## Nucleoporin nup40 (nup40) in Schizosaccharomyces pombe

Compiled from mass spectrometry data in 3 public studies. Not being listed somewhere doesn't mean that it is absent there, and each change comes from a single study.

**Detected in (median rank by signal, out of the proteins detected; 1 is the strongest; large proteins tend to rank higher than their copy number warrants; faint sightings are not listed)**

- cultured cells: #1900 of 3600 (1 study)

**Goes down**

- thiamine (4 h, slp1 repression) vs 0 h — fission yeast p41-nmt1:slp1 cells grown in EMM — 1.7× (n=4)
- phosphate starvation for 12 h vs phosphate-replete medium — culture medium of Schizosaccharomyces pombe cells grown in defined synthetic medium for 12 h — 1.7× (n=3)